**Voltage-dependent anion channel, putative (Tb927.11.10780) in Trypanosoma brucei**

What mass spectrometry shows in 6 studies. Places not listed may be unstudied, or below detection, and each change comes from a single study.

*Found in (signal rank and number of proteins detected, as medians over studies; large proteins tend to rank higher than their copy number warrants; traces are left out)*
  cultured cells | no. 1200 of 3700 (4 studies, 910 to 1600)
  bloodstream form | no. 1800 of 3900 (1 study)

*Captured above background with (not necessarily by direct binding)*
  TbVPS23 pull-down vs untagged control pull-down, in anti-GFP pull-downs from cryomilled Trypanosoma brucei cells: quantified only in TbVPS23 bait (n=2)